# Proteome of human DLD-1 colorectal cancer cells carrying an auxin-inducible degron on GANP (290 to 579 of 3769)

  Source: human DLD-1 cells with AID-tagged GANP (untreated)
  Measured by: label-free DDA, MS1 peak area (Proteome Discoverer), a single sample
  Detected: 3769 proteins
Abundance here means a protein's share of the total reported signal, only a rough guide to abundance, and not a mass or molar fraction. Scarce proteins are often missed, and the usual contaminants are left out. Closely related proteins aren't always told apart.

QARS1: 670 ppm; RTCB: 670 ppm; RPL30: 670 ppm; MYL6: 660 ppm; ACAA2: 660 ppm; SEPTIN2: 650 ppm; CALM1: 650 ppm; DDX17: 650 ppm; ANP32A: 650 ppm; EFTUD2: 650 ppm.
EPS8L2: 650 ppm; CAPZB: 640 ppm; HSPA1A: 640 ppm; FABP5: 640 ppm; MYOF: 640 ppm; CORO1C: 640 ppm; TMSB4X: 640 ppm; HSD17B10: 640 ppm; RUVBL2: 640 ppm; BSG: 640 ppm.
EIF2S1: 640 ppm; TPT1: 640 ppm; CTNNB1: 630 ppm; RPL19: 630 ppm; RPL17: 630 ppm; CBX3: 630 ppm; CTNNA1: 620 ppm; GOT2: 620 ppm; SSB: 620 ppm; ACAT1: 620 ppm.
GCN1: 610 ppm; G3BP1: 610 ppm; SUPT16H: 610 ppm; HNRNPDL: 600 ppm; CAPZA1: 600 ppm; TAGLN2: 600 ppm; YBX1: 600 ppm; S100A10: 600 ppm; DDB1: 600 ppm; CALU: 590 ppm.
RPS25: 580 ppm; RPL10: 580 ppm; PDCD6IP: 580 ppm; DDOST: 580 ppm; RPL28: 570 ppm; PSMC3: 570 ppm; RPL32: 570 ppm; HNRNPH3: 570 ppm; CAPN1: 570 ppm; ETFA: 570 ppm.
PSMC5: 570 ppm; SRSF7: 570 ppm; NME2: 560 ppm; COPA: 560 ppm; YWHAB: 560 ppm; HNRNPD: 560 ppm; GDI2: 560 ppm; SFN: 560 ppm; PUF60: 550 ppm; RUVBL1: 550 ppm.
APEX1: 550 ppm; ERP44: 550 ppm; RPLP0: 550 ppm; RSL1D1: 550 ppm; PSMD2: 550 ppm; ARHGDIA: 550 ppm; SF3B3: 550 ppm; NPC2: 550 ppm; RANBP1: 550 ppm; RPL27: 550 ppm.
NAP1L4: 550 ppm; SNRPD2: 550 ppm; RTN4: 540 ppm; TARS1: 540 ppm; NARS1: 540 ppm; RPS17: 540 ppm; CCAR2: 540 ppm; RANGAP1: 540 ppm; GFPT1: 530 ppm; CDC42: 530 ppm.
CNDP2: 530 ppm; EIF3I: 530 ppm; RPL35: 530 ppm; MCM5: 530 ppm; PSMA5: 530 ppm; PSMC2: 530 ppm; CYB5B: 530 ppm; MARS1: 520 ppm; LAP3: 520 ppm; DARS1: 520 ppm.
ACTR2: 520 ppm; HSD17B4: 520 ppm; ELAVL1: 520 ppm; SYNCRIP: 520 ppm; MANF: 520 ppm; TRA2B: 510 ppm; LRRC59: 510 ppm; ESYT1: 510 ppm; RPL24: 510 ppm; YWHAH: 510 ppm.
LASP1: 510 ppm; TBCA: 510 ppm; PSMA4: 500 ppm; TUBB4B: 500 ppm; ATP5PO: 500 ppm; FH: 500 ppm; PDLIM5: 500 ppm; ITGB4: 500 ppm; RPL18A: 500 ppm; ETFB: 490 ppm.
WARS1: 490 ppm; PSME2: 490 ppm; ECHS1: 490 ppm; RPL23: 490 ppm; S100A11: 480 ppm; RPL31: 480 ppm; SRRM2: 480 ppm; RPS29: 480 ppm; EIF6: 480 ppm; NAMPT: 480 ppm.
MISP: 480 ppm; PSMA2: 480 ppm; FBL: 480 ppm; UQCRC2: 480 ppm; DDX21: 470 ppm; TNPO1: 470 ppm; PRPF8: 470 ppm; SRRT: 470 ppm; RPS15: 470 ppm; RPS24: 470 ppm.
EIF3L: 470 ppm; TRAP1: 470 ppm; PSMD13: 470 ppm; CNN2: 460 ppm; HDLBP: 460 ppm; PSMB2: 460 ppm; TARDBP: 460 ppm; CDC37: 460 ppm; AGPS: 460 ppm; KHDRBS1: 460 ppm.
BANF1: 450 ppm; ACTN1: 450 ppm; SARS1: 450 ppm; HNRNPUL2: 450 ppm; CAPNS1: 450 ppm; DSG2: 450 ppm; RCC2: 450 ppm; CTTN: 440 ppm; SNU13: 440 ppm; RRM1: 440 ppm.
RPL22: 440 ppm; RNH1: 440 ppm; USP5: 440 ppm; AHSA1: 440 ppm; COX5A: 440 ppm; CD9: 440 ppm; FKBP4: 430 ppm; ITGB1: 430 ppm; RBM14: 430 ppm; THRAP3: 430 ppm.
EIF3E: 430 ppm; PSMB6: 430 ppm; RTRAF: 430 ppm; PSMA3: 420 ppm; RAB1A: 420 ppm; TXNRD1: 420 ppm; ACAT2: 420 ppm; BTF3: 420 ppm; MAPRE1: 420 ppm; YWHAG: 420 ppm.
ATP2A2: 420 ppm; SLC12A2: 420 ppm; ACO2: 420 ppm; ARPC1B: 420 ppm; RPL29: 410 ppm; SLC25A24: 410 ppm; FUS: 410 ppm; SUB1: 410 ppm; EIF5B: 410 ppm; SLC1A5: 410 ppm.
PSMB1: 410 ppm; SF3A1: 410 ppm; TOMM40: 410 ppm; RCN1: 410 ppm; PNPT1: 410 ppm; TPP2: 410 ppm; KARS1: 400 ppm; SMC2: 400 ppm; ANXA4: 400 ppm; EIF3B: 400 ppm.
COX4I1: 400 ppm; NOLC1: 400 ppm; EIF4B: 390 ppm; GLUD1: 390 ppm; TSN: 390 ppm; SNX2: 390 ppm; MYO1C: 390 ppm; GOT1: 390 ppm; VAPA: 390 ppm; RBBP7: 390 ppm.
USP14: 390 ppm; EIF3F: 390 ppm; ADAR: 380 ppm; SSBP1: 380 ppm; PKP3: 380 ppm; HMGCS1: 380 ppm; PSMD7: 380 ppm; SF1: 380 ppm; PPL: 370 ppm; FUBP1: 370 ppm.
COX5B: 370 ppm; HMGN2: 370 ppm; C1QBP: 370 ppm; SEPTIN7: 370 ppm; GNB1: 370 ppm; DNAJA1: 370 ppm; TUBA1C: 370 ppm; TMED10: 370 ppm; CAPRIN1: 370 ppm; H1-4: 370 ppm.
ANXA11: 370 ppm; XRN2: 360 ppm; SRP9: 360 ppm; USO1: 360 ppm; RPL14: 360 ppm; SFXN1: 360 ppm; STRAP: 360 ppm; BCAP31: 360 ppm; NUDC: 350 ppm; COMT: 350 ppm.
PPIF: 350 ppm; SLC25A6: 350 ppm; EIF3H: 350 ppm; SEC22B: 350 ppm; ANP32B: 340 ppm; PDLIM1: 340 ppm; TXNL1: 340 ppm; ALDH7A1: 340 ppm; PSMD3: 340 ppm; EIF3D: 340 ppm.
TUBB3: 340 ppm; SRSF6: 340 ppm; TPM3: 340 ppm; PCK2: 340 ppm; H1-2: 330 ppm; STAT1: 330 ppm; CLIC4: 330 ppm; VDAC3: 330 ppm; EIF2S2: 330 ppm; POR: 330 ppm.
EIF4G1: 330 ppm; ASNS: 330 ppm; PPID: 330 ppm; AP2B1: 320 ppm; FARSB: 320 ppm; RPL36: 320 ppm; HUWE1: 320 ppm; FDPS: 320 ppm; PSMB5: 320 ppm; UPF1: 320 ppm.
APRT: 320 ppm; PRDX4: 320 ppm; SF3B2: 320 ppm; CNBP: 320 ppm; APEH: 320 ppm; PSAP: 310 ppm; EIF2A: 310 ppm; DAZAP1: 310 ppm; AIMP1: 310 ppm; SLIRP: 310 ppm.
PAFAH1B3: 310 ppm; ARPC3: 310 ppm; ALDH1B1: 310 ppm; RPS23: 310 ppm; PRMT1: 310 ppm; TOP2A: 310 ppm; RALY: 310 ppm; GSTO1: 310 ppm; NOP58: 310 ppm; SRSF9: 300 ppm.
RPL21: 300 ppm; NSUN2: 300 ppm; DEK: 300 ppm; SF3A3: 300 ppm; FKBP3: 300 ppm; RBBP4: 300 ppm; NPEPPS: 300 ppm; TJP2: 300 ppm; NANS: 300 ppm; SRP14: 300 ppm.